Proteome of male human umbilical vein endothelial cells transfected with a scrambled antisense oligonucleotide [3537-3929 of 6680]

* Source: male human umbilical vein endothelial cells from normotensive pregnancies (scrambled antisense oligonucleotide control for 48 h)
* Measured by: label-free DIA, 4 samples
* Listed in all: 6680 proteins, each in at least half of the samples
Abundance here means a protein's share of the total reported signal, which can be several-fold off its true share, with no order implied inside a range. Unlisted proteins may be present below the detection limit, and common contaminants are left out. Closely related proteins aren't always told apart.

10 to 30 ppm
AAMDC (Mth938 domain-containing protein); AAMP (Angio-associated migratory cell protein); ABCA3 (Phospholipid-transporting ATPase ABCA3); ABCB6 (ATP-binding cassette sub-family B member 6); ABHD13 (Protein ABHD13); ABR (Active breakpoint cluster region-related protein); ADAM15 (Disintegrin and metalloproteinase domain-containing protein 15); AGO2 (Protein argonaute-2); AGRN (Agrin); AK4 (Adenylate kinase 4, mitochondrial); AKAP8 (A-kinase anchor protein 8); ANKLE2 (Ankyrin repeat and LEM domain-containing protein 2).
ANO10 (Anoctamin-10); APOL2 (Apolipoprotein L2); ARF1 (ADP-ribosylation factor 1); ARFGAP1 (ADP-ribosylation factor GTPase-activating protein 1); ARFIP2 (Arfaptin-2); ARGLU1 (Arginine and glutamate-rich protein 1); ARHGAP22 (Rho GTPase-activating protein 22); ARHGEF10 (Rho guanine nucleotide exchange factor 10); ARMC8 (Armadillo repeat-containing protein 8); ARPP19 (cAMP-regulated phosphoprotein 19); ASAH1 (Acid ceramidase); ASAP1 (Arf-GAP with SH3 domain, ANK repeat and PH domain-containing protein 1).
ASF1A (Histone chaperone ASF1A); ATAD1 (Outer mitochondrial transmembrane helix translocase); ATG5 (Autophagy protein 5); ATG9A (Autophagy-related protein 9A); ATP2C1 (Calcium-transporting ATPase type 2C member 1); ATP6V0A1 (V-type proton ATPase 116 kDa subunit a 1); ATR (Serine/threonine-protein kinase ATR); ATXN2 (Ataxin-2); BAG5 (BAG family molecular chaperone regulator 5); BICD2 (Protein bicaudal D homolog 2); BLOC1S6 (Biogenesis of lysosome-related organelles complex 1 subunit 6); BMX (Cytoplasmic tyrosine-protein kinase BMX).
BORCS5 (BLOC-1-related complex subunit 5); BPGM (Bisphosphoglycerate mutase); BPHL (Serine hydrolase BPHL); BRAP (BRCA1-associated protein); BRAT1 (Integrator complex assembly factor BRAT1); C1orf52 (UPF0690 protein C1orf52); C4A (Complement C4-A); C8orf33 (UPF0488 protein C8orf33); CAMK2G (Calcium/calmodulin-dependent protein kinase type II subunit gamma); CARD8 (Caspase recruitment domain-containing protein 8); CBR3 (Carbonyl reductase [NADPH] 3); CCDC50 (Coiled-coil domain-containing protein 50).
CCDC86 (Coiled-coil domain-containing protein 86); CDC27 (Cell division cycle protein 27 homolog); CDC42BPA (Serine/threonine-protein kinase MRCK alpha); CDK4 (Cyclin-dependent kinase 4); CDKN2A (Cyclin-dependent kinase inhibitor 2A); CDKN2AIPNL (CDKN2AIP N-terminal-like protein); CHAMP1 (Chromosome alignment-maintaining phosphoprotein 1); CHD8 (Chromodomain-helicase-DNA-binding protein 8); CHMP1A (Charged multivesicular body protein 1a); CHTOP (Chromatin target of PRMT1 protein); CIP2A (Protein CIP2A); CLCN3 (H(+)/Cl(-) exchange transporter 3).
CMBL (Carboxymethylenebutenolidase homolog); CMSS1 (Protein CMSS1); CNOT7 (CCR4-NOT transcription complex subunit 7); CNOT9 (CCR4-NOT transcription complex subunit 9); CNTNAP1 (Contactin-associated protein 1); COG7 (Conserved oligomeric Golgi complex subunit 7); COL5A1 (Collagen alpha-1(V) chain); COMMD1 (COMM domain-containing protein 1); COMMD5 (COMM domain-containing protein 5); COX17 (Cytochrome c oxidase copper chaperone); COX20 (Cytochrome c oxidase assembly protein COX20, mitochondrial); COX7A2L (Cytochrome c oxidase subunit 7A2-like, mitochondrial).
COX7C (Cytochrome c oxidase subunit 7C, mitochondrial); CPT2 (Carnitine O-palmitoyltransferase 2, mitochondrial); CRAT (Carnitine O-acetyltransferase); CRELD1 (Protein disulfide isomerase CRELD1); CSNK1G3 (Casein kinase I isoform gamma-3); CST3 (Cystatin-C); CTSS (Cathepsin S); CTU1 (Cytoplasmic tRNA 2-thiolation protein 1); CUTA (Protein CutA); CXorf38 (Uncharacterized protein CXorf38); CYB5A (Cytochrome b5); CYP27A1 (Sterol 26-hydroxylase, mitochondrial).
CYTH1 (Cytohesin-1); DAXX (Death domain-associated protein 6); DCAF7 (DDB1- and CUL4-associated factor 7); DCAF8 (DDB1- and CUL4-associated factor 8); DCUN1D5 (DCN1-like protein 5); DDI2 (Protein DDI1 homolog 2); DDX31 (ATP-dependent DNA helicase DDX31); DESI1 (Desumoylating isopeptidase 1); DGKA (Diacylglycerol kinase alpha); DHRS1 (Dehydrogenase/reductase SDR family member 1); DIAPH2 (Protein diaphanous homolog 2); DLGAP4 (Disks large-associated protein 4).
DNASE1L1 (Deoxyribonuclease-1-like 1); DOCK10 (Dedicator of cytokinesis protein 10); DPH1 (2-(3-amino-3-carboxypropyl)histidine synthase subunit 1); DPY19L1 (Protein C-mannosyl-transferase DPY19L1); DRAP1 (Dr1-associated corepressor); DYNLL2 (Dynein light chain 2, cytoplasmic); E2F4 (Transcription factor E2F4); EBI3 (Interleukin-27 subunit beta); ECI1 (Enoyl-CoA delta isomerase 1, mitochondrial); EEF2K (Eukaryotic elongation factor 2 kinase); EHHADH (Peroxisomal bifunctional enzyme); ELOVL1 (Very long chain fatty acid elongase 1).
ELP2 (Elongator complex protein 2); EPHA4 (Ephrin type-A receptor 4); EPHB4 (Ephrin type-B receptor 4); EPN2 (Epsin-2); ERCC3 (General transcription and DNA repair factor IIH helicase/translocase subunit XPB); ERGIC3 (Endoplasmic reticulum-Golgi intermediate compartment protein 3); ERLEC1 (Endoplasmic reticulum lectin 1); EXOC6B (Exocyst complex component 6B); FAH (Fumarylacetoacetase); FAM107B (Protein FAM107B); FAM241A (Uncharacterized protein FAM241A); FBXO30 (F-box only protein 30).
FBXO42 (F-box only protein 42); FCGRT (IgG receptor FcRn large subunit p51); FLI1 (Friend leukemia integration 1 transcription factor); FNBP1L (Formin-binding protein 1-like); FNTB (Protein farnesyltransferase subunit beta); GALNT6 (Polypeptide N-acetylgalactosaminyltransferase 6); GATAD2A (Transcriptional repressor p66-alpha); GATD1 (Glutamine amidotransferase-like class 1 domain-containing protein 1); GBP4 (Guanylate-binding protein 4); GCFC2 (Intron Large complex component GCFC2); GEMIN4 (Gem-associated protein 4); GEMIN7 (Gem-associated protein 7).
GFPT2 (Glutamine--fructose-6-phosphate aminotransferase [isomerizing] 2); GGT5 (Glutathione hydrolase 5 proenzyme); GIMAP8 (GTPase IMAP family member 8); GLMN (Glomulin); GLMP (Glycosylated lysosomal membrane protein); GMNN (Geminin); GOLM1 (Golgi membrane protein 1); GOLPH3 (Golgi phosphoprotein 3); GON7 (EKC/KEOPS complex subunit GON7); GOPC (Golgi-associated PDZ and coiled-coil motif-containing protein); GRAP (GRB2-related adapter protein); GTF2E2 (Transcription initiation factor IIE subunit beta).
GTF2H4 (General transcription factor IIH subunit 4); GTF3C2 (General transcription factor 3C polypeptide 2); GTF3C5 (General transcription factor 3C polypeptide 5); HCCS (Holocytochrome c-type synthase); HDHD2 (Haloacid dehalogenase-like hydrolase domain-containing protein 2); HIP1 (Huntingtin-interacting protein 1); HS1BP3 (HCLS1-binding protein 3); HSD17B7 (3-keto-steroid reductase/17-beta-hydroxysteroid dehydrogenase 7); HSDL1 (Inactive hydroxysteroid dehydrogenase-like protein 1); HSPA2 (Heat shock-related 70 kDa protein 2); HTATSF1 (17S U2 SnRNP complex component HTATSF1); IAH1 (Isoamyl acetate-hydrolyzing esterase 1 homolog).
IGF1R (Insulin-like growth factor 1 receptor); IGF2 (Insulin-like growth factor 2); IL1RL1 (Interleukin-1 receptor-like 1); IMP4 (U3 small nucleolar ribonucleoprotein protein IMP4); INPPL1 (Phosphatidylinositol 3,4,5-trisphosphate 5-phosphatase 2); IRF2BP2 (Interferon regulatory factor 2-binding protein 2); ISOC2 (Isochorismatase domain-containing protein 2); ITPR2 (Inositol 1,4,5-trisphosphate-gated calcium channel ITPR2); JMJD6 (Bifunctional arginine demethylase and lysyl-hydroxylase JMJD6); KANK2 (KN motif and ankyrin repeat domain-containing protein 2); KBTBD4 (Kelch repeat and BTB domain-containing protein 4); KCTD10 (BTB/POZ domain-containing adapter for CUL3-mediated RhoA degradation protein 3).
KCTD9 (BTB/POZ domain-containing protein KCTD9); KDM2A (Lysine-specific demethylase 2A); KIF13B (Kinesin-like protein KIF13B); KIF1B (Kinesin-like protein KIF1B); KRI1 (Protein KRI1 homolog); KTI12 (Protein KTI12 homolog); LAMB2 (Laminin subunit beta-2); LATS1 (Serine/threonine-protein kinase LATS1); LRRC32 (Transforming growth factor beta activator LRRC32); LRRC57 (Leucine-rich repeat-containing protein 57); LUC7L3 (Luc7-like protein 3); MAP2 (Microtubule-associated protein 2).
MAP7D3 (MAP7 domain-containing protein 3); MAPK9 (Mitogen-activated protein kinase 9); MBLAC1 (Metallo-beta-lactamase domain-containing protein 1); MED17 (Mediator of RNA polymerase II transcription subunit 17); MED18 (Mediator of RNA polymerase II transcription subunit 18); METTL13 (eEF1A lysine and N-terminal methyltransferase); METTL2B (tRNA N(3)-cytidine methyltransferase METTL2B); MFAP2 (Microfibrillar-associated protein 2); MFN1 (Mitofusin-1); MIA2 (Melanoma inhibitory activity protein 2); MIB1 (E3 ubiquitin-protein ligase MIB1); MICALL1 (MICAL-like protein 1).
MIEN1 (Migration and invasion enhancer 1); MINK1 (Misshapen-like kinase 1); MIOS (GATOR2 complex protein MIOS); MLIP (Muscular LMNA-interacting protein); MOB4 (MOB-like protein phocein); MOCS2 (Molybdopterin synthase catalytic subunit); MORF4L1 (Mortality factor 4-like protein 1); MPDZ (Multiple PDZ domain protein); MPHOSPH6 (M-phase phosphoprotein 6); MPZL1 (Myelin protein zero-like protein 1); MRM3 (rRNA methyltransferase 3, mitochondrial); MRPL20 (Large ribosomal subunit protein bL20m).
MRPL27 (Large ribosomal subunit protein bL27m); MRPL33 (Large ribosomal subunit protein bL33m); MRPL57 (Large ribosomal subunit protein mL63); MRPS26 (Small ribosomal subunit protein mS26); MRRF (Ribosome-recycling factor, mitochondrial); MTA1 (Metastasis-associated protein MTA1); MTIF2 (Translation initiation factor IF-2, mitochondrial); MTMR1 (Phosphatidylinositol-3-phosphate phosphatase MTMR1); MTMR9 (Myotubularin-related protein 9); NAA38 (N-alpha-acetyltransferase 38, NatC auxiliary subunit); NAGLU (Alpha-N-acetylglucosaminidase); NCK1 (SH2/SH3 adapter protein NCK1).
NDUFA11 (NADH dehydrogenase [ubiquinone] 1 alpha subcomplex subunit 11); NDUFA8 (NADH dehydrogenase [ubiquinone] 1 alpha subcomplex subunit 8); NDUFAF3 (NADH dehydrogenase [ubiquinone] 1 alpha subcomplex assembly factor 3); NDUFAF5 (Arginine-hydroxylase NDUFAF5, mitochondrial); NDUFB11 (NADH dehydrogenase [ubiquinone] 1 beta subcomplex subunit 11, mitochondrial); NDUFB6 (NADH dehydrogenase [ubiquinone] 1 beta subcomplex subunit 6); NEDD4L (E3 ubiquitin-protein ligase NEDD4-like); NFKBIB (NF-kappa-B inhibitor beta); NFKBIE (NF-kappa-B inhibitor epsilon); NKRF (NF-kappa-B-repressing factor); NME7 (Nucleoside diphosphate kinase homolog 7); NOL8 (Nucleolar protein 8).
NPEPL1 (Probable aminopeptidase NPEPL1); NSUN5 (28S rRNA (cytosine-C(5))-methyltransferase); NUB1 (NEDD8 ultimate buster 1); NUDT19 (Acyl-coenzyme A diphosphatase NUDT19); NUDT3 (Diphosphoinositol polyphosphate phosphohydrolase 1); ORC2 (Origin recognition complex subunit 2); ORC5 (Origin recognition complex subunit 5); PACS1 (Phosphofurin acidic cluster sorting protein 1); PALLD (Palladin); PARP12 (Protein mono-ADP-ribosyltransferase PARP12); PC (Pyruvate carboxylase, mitochondrial); PCM1 (Pericentriolar material 1 protein).
PDHX (Pyruvate dehydrogenase protein X component, mitochondrial); PDLIM3 (PDZ and LIM domain protein 3); PDXK (Pyridoxal kinase); PEX14 (Peroxisomal membrane protein PEX14); PEX19 (Peroxisomal biogenesis factor 19); PGGHG (Protein-glucosylgalactosylhydroxylysine glucosidase); PI4KB (Phosphatidylinositol 4-kinase beta); PIH1D1 (PIH1 domain-containing protein 1); PIP4K2B (Phosphatidylinositol 5-phosphate 4-kinase type-2 beta); PIP5K1A (Phosphatidylinositol 4-phosphate 5-kinase type-1 alpha); PIP5K1C (Phosphatidylinositol 4-phosphate 5-kinase type-1 gamma); PLD1 (Phospholipase D1).
PLEKHA8 (Pleckstrin homology domain-containing family A member 8); PLEKHO2 (Pleckstrin homology domain-containing family O member 2); PLGRKT (Plasminogen receptor (KT)); POFUT2 (GDP-fucose protein O-fucosyltransferase 2); POLE3 (DNA polymerase epsilon subunit 3); POLR1F (DNA-directed RNA polymerase I subunit RPA43); POLR1G (DNA-directed RNA polymerase I subunit RPA34); POLR3A (DNA-directed RNA polymerase III subunit RPC1); POLR3B (DNA-directed RNA polymerase III subunit RPC2); POLR3C (DNA-directed RNA polymerase III subunit RPC3); POLR3D (DNA-directed RNA polymerase III subunit RPC4); POLR3F (DNA-directed RNA polymerase III subunit RPC6).
POMP (Proteasome maturation protein); PPIC (Peptidyl-prolyl cis-trans isomerase C); PPIL4 (Peptidyl-prolyl cis-trans isomerase-like 4); PPP1R10 (Serine/threonine-protein phosphatase 1 regulatory subunit 10); PPP1R13L (RelA-associated inhibitor); PPP1R8 (Nuclear inhibitor of protein phosphatase 1); PPP2R1B (Serine/threonine-protein phosphatase 2A 65 kDa regulatory subunit A beta isoform); PREX2 (Phosphatidylinositol 3,4,5-trisphosphate-dependent Rac exchanger 2 protein); PRKCH (Protein kinase C eta type); PRSS23 (Serine protease 23); PTPRA (Receptor-type tyrosine-protein phosphatase alpha); PYCR3 (Pyrroline-5-carboxylate reductase 3).
Q6ZSR9 (Uncharacterized protein FLJ45252); QTRT2 (Queuine tRNA-ribosyltransferase accessory subunit 2); R3HCC1 (R3H and coiled-coil domain-containing protein 1); RAB22A (Ras-related protein Rab-22A); RAB34 (Ras-related protein Rab-34); RAB3B (Ras-related protein Rab-3B); RAB4A (Ras-related protein Rab-4A); RABGAP1 (Rab GTPase-activating protein 1); RAF1 (RAF proto-oncogene serine/threonine-protein kinase); RARS2 (Probable arginine--tRNA ligase, mitochondrial); RASA3 (Ras GTPase-activating protein 3); RBM12B (RNA-binding protein 12B).
RBM15 (RNA-binding protein 15); RBM26 (RNA-binding protein 26); RBM34 (RNA-binding protein 34); RCOR1 (REST corepressor 1); RFT1 (Man(5)GlcNAc(2)-PP-dolichol translocation protein RFT1); RGS3 (Regulator of G-protein signaling 3); RIOX2 (Ribosomal oxygenase 2); RIPK1 (Receptor-interacting serine/threonine-protein kinase 1); RMDN3 (Regulator of microtubule dynamics protein 3); RMND5A (E3 ubiquitin-protein transferase RMND5A); RNF214 (RING finger protein 214); RNF31 (E3 ubiquitin-protein ligase RNF31).
RPRD1A (Regulation of nuclear pre-mRNA domain-containing protein 1A); RPTOR (Regulatory-associated protein of mTOR); RRP8 (Ribosomal RNA-processing protein 8); SAAL1 (Protein SAAL1); SBNO1 (Protein strawberry notch homolog 1); SEC22A (Vesicle-trafficking protein SEC22a); SELENOI (Ethanolaminephosphotransferase 1); SF3B4 (Splicing factor 3B subunit 4); SH3BP4 (SH3 domain-binding protein 4); SHMT1 (Serine hydroxymethyltransferase, cytosolic); SLC12A4 (Solute carrier family 12 member 4); SLC25A10 (Mitochondrial dicarboxylate carrier).
SLC25A13 (Electrogenic aspartate/glutamate antiporter SLC25A13, mitochondrial); SLC27A4 (Long-chain fatty acid transport protein 4); SLC29A1 (Equilibrative nucleoside transporter 1); SLC38A2 (Sodium-coupled neutral amino acid symporter 2); SLC7A6OS (Probable RNA polymerase II nuclear localization protein SLC7A6OS); SLC9A1 (Sodium/hydrogen exchanger 1); SMARCC1 (SWI/SNF complex subunit SMARCC1); SMNDC1 (Survival of motor neuron-related-splicing factor 30); SMYD3 (Histone-lysine N-methyltransferase SMYD3); SNRK (SNF-related serine/threonine-protein kinase); SNX8 (Sorting nexin-8); SP110 (Sp110 nuclear body protein).
SPAST (Spastin); SPC24 (Kinetochore protein Spc24); SPC25 (Kinetochore protein Spc25); SPP2 (Secreted phosphoprotein 24); SRA1 (Steroid receptor RNA activator 1); SRBD1 (S1 RNA-binding domain-containing protein 1); SRGAP2 (SLIT-ROBO Rho GTPase-activating protein 2); SSNA1 (Microtubule nucleation factor SSNA1); STK25 (Serine/threonine-protein kinase 25); STK3 (Serine/threonine-protein kinase 3); STRIP1 (Striatin-interacting protein 1); STRN3 (Striatin-3).
STRN4 (Striatin-4); SULT1A1 (Sulfotransferase 1A1); SUN2 (SUN domain-containing protein 2); SYAP1 (Synapse-associated protein 1); TACC3 (Transforming acidic coiled-coil-containing protein 3); TAF9B (Transcription initiation factor TFIID subunit 9B); TANGO6 (Transport and Golgi organization protein 6 homolog); TCAF2 (TRPM8 channel-associated factor 2); TFCP2 (Alpha-globin transcription factor CP2); THOC7 (THO complex subunit 7); TIMM10 (Mitochondrial import inner membrane translocase subunit Tim10); TIMM17A (Mitochondrial import inner membrane translocase subunit Tim17-A).
TIMM23 (Mitochondrial import inner membrane translocase subunit Tim23); TIMM9 (Mitochondrial import inner membrane translocase subunit Tim9); TM7SF3 (Transmembrane 7 superfamily member 3); TMCC3 (Transmembrane and coiled-coil domain protein 3); TMEM192 (Transmembrane protein 192); TMEM205 (Transmembrane protein 205); TMF1 (TATA element modulatory factor); TMPPE (Transmembrane protein with metallophosphoesterase domain); TMX2 (Thioredoxin-related transmembrane protein 2); TOR1B (Torsin-1B); TPBG (Trophoblast glycoprotein); TPRKB (EKC/KEOPS complex subunit TPRKB).
TRAF2 (TNF receptor-associated factor 2); TRAFD1 (TRAF-type zinc finger domain-containing protein 1); TRIAP1 (TP53-regulated inhibitor of apoptosis 1); TRIM26 (Tripartite motif-containing protein 26); TRIT1 (tRNA dimethylallyltransferase); TRMT61A (tRNA (adenine(58)-N(1))-methyltransferase catalytic subunit TRMT61A); TRRAP (Transformation/transcription domain-associated protein); TSEN34 (tRNA-splicing endonuclease subunit Sen34); TSSC4 (U5 small nuclear ribonucleoprotein TSSC4); TSTD1 (Thiosulfate:glutathione sulfurtransferase); TTC13 (Tetratricopeptide repeat protein 13); TTL (Tubulin--tyrosine ligase).
TUBGCP3 (Gamma-tubulin complex component 3); UBAP1 (Ubiquitin-associated protein 1); UBE2E1 (Ubiquitin-conjugating enzyme E2 E1); UBR1 (E3 ubiquitin-protein ligase UBR1); UHRF1 (E3 ubiquitin-protein ligase UHRF1); UNC119B (Protein unc-119 homolog B); USP11 (Ubiquitin carboxyl-terminal hydrolase 11); USP25 (Ubiquitin carboxyl-terminal hydrolase 25); UTP25 (U3 small nucleolar RNA-associated protein 25 homolog); UTP3 (Something about silencing protein 10); UVRAG (UV radiation resistance-associated gene protein); VAMP7 (Vesicle-associated membrane protein 7).
VAMP8 (Vesicle-associated membrane protein 8); VANGL1 (Vang-like protein 1); VPS41 (Vacuolar protein sorting-associated protein 41 homolog); VPS50 (Syndetin); WASH3P/WASH2P (Putative WAS protein family homolog 3); WDR13 (WD repeat-containing protein 13); YIPF4 (Protein YIPF4); YTHDC2 (3'-5' RNA helicase YTHDC2); ZC3HAV1L (Zinc finger CCCH-type antiviral protein 1-like).